PG 31:0

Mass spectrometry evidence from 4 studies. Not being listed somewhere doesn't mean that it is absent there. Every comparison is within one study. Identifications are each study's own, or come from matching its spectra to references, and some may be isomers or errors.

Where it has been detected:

stool (Homo sapiens) — 1 study
epididymal adipose tissue (Mus musculus) — 1 study
skeletal muscle (Mus musculus) — 1 study
kidney (Mus musculus) — 1 study